**SFXN1 – Sideroflexin-1 in Felis catus**

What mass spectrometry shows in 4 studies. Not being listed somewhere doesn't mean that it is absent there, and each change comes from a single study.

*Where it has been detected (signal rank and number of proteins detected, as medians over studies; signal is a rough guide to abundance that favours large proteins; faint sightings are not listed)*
- oocytes; no. 410 of 3200 (1 study)
- renal cortex; no. 670 of 2600 (1 study)
- renal medulla; no. 740 of 2400 (1 study)
- brain; no. 860 of 1300 (1 study)
- connective tissue; no. 1100 of 1800 (1 study)